## Homo sapiens PLEKHS1 Pleckstrin homology domain-containing family S member 1 [Q5SXH7]

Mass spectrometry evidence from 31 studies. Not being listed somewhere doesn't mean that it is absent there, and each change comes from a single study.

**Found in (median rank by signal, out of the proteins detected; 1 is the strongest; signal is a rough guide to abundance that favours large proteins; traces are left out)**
- RCC4 cells; #96 of 6300 (1 study)
- bronchial epithelial cells (Homo sapiens with Severe acute respiratory syndrome coronavirus 2); #910 of 5400 (1 study)
- bronchial epithelial cells (Homo sapiens with Severe acute respiratory syndrome-related coronavirus); #970 of 5400 (1 study)
- nasal epithelium ALI culture; #1100 of 4300 (1 study)
- bronchial epithelial cells; #1300 of 4600 (2 studies, 1300 to 1400)
- nasal epithelium ALI culture (Homo sapiens with Severe acute respiratory syndrome coronavirus 2); #1300 of 4300 (1 study)
- honeycomb cyst airway; #1200 of 3500 (1 study)
- jejunal enterocytes; #1800 of 6200 (1 study)
- colorectal cancer organoid cells; #1700 of 4700 (2 studies, 1600 to 1900)
- tear fluid; #1500 of 3200 (2 studies, 990 to 2000)
- bronchoalveolar lavage fluid; #2100 of 4600 (1 study)
- jejunal mucosa; #2500 of 6400 (1 study)
- jejunal enteroids; #2700 of 6700 (1 study)
- transplanted colon organoids; #2400 of 4700 (1 study)
- colon organoids; #3000 of 7500 (1 study)
- enteroids; #2800 of 6300 (1 study)
- ovarian tumor; #3100 of 6800 (2 studies, 2600 to 3500)
- prostate cancer organoids; #3200 of 7100 (1 study)
- intestinal epithelial cell monolayers; #3300 of 5500 (1 study)
- glioblastoma cells; #4000 of 7200 (1 study)
- pancreatic stroma; #3600 of 5300 (1 study)
- glioma stem cells; #4500 of 7000 (1 study)
- MDA-MB-468 cells; #5800 of 11000 (1 study)

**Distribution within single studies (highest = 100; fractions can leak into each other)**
- HCC1569 cells 100, HCC70 cells 19, HCC1954 cells 18, LCC2 cells 14, down to SK-BR-3 cells 7
- HCC2157 cells 100, SUM185PE cells 54, MDA-MB-453 cells 45, HCC1599 cells 44, down to HCC1937 cells 12

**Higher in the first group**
- SARS-CoV infection vs mock, both vehicle-treated — primary normal human bronchial epithelial cells (NHBE) grown in culture — 1.6-fold (n=6)
- SARS-CoV-2 infection vs mock, both vehicle-treated — primary normal human bronchial epithelial cells (NHBE) grown in culture — 1.6-fold (n=6)
- TGFB1 (10 ng/mL, 48 h) vs untreated — human HCCLM3 hepatocellular carcinoma cells — 2.2-fold (n=3)
- iPSC 201B7 vs parental dermal fibroblasts — human induced pluripotent stem cells 201B7 vs human dermal fibroblasts HDF1388 in culture — quantified only in iPSC (n=3)
- apical-out suspension culture vs Matrigel culture, both in differentiation medium for 6 days — human jejunal enteroids derived from adult stem cells — 2.4-fold (n=4)
- long-term estrogen-deprived (LTED) vs parental, both serum-starved and unstimulated — human MCF7 breast cancer cells — quantified only in LTED 0 min (n=3)
- tamoxifen-resistant (TAMR) vs parental, both serum-starved and unstimulated — human MCF7 breast cancer cells — quantified only in TAMR 0 min (n=3)
- long-term estrogen-deprived (LTED) cells in their own estrogen-free medium vs parental cells in normal medium — human MCF7 breast cancer cells — quantified only in LTED (n=3)
- tamoxifen-resistant (TAMR) cells with 4-hydroxytamoxifen vs parental cells in normal medium — human MCF7 breast cancer cells — quantified only in TAMR (n=3)
- long-term estrogen deprivation vs parental regular medium — human MCF7 breast cancer cells — 1.5-fold (n=3)

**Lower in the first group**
- 5 µM FRB44 vs untreated — patient-derived GNS166 glioma stem cells cultured as adherent neural stem cell cultures — 1.8-fold (n=4)
- gefitinib-resistant HCC827/GR vs parental HCC827 — human HCC827 lung adenocarcinoma cells — quantified only in HCC827 parental (n=3)
- squamous cell carcinoma vs adenocarcinoma — early-stage non-small cell lung cancer tumours — 1.5-fold (n=32)
- WEHI-092 (6 h) vs DMSO — human MDA-MB-231 breast cancer cells — 1.6-fold (n=5)
- hypoxia vs normoxia, both at pH 6.4 — human SW1222 colorectal cancer cells — 2.1-fold (n=3)

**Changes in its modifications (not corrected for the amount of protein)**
- S170 phosphorylation (Q5SXH7): 10% serum (10 min) vs untreated — human ML-1 cells — 12-fold lower (n=4)
- S185 phosphorylation (Q5SXH7): 10% serum (10 min) vs untreated — human ML-1 cells — 2.2-fold higher (n=4)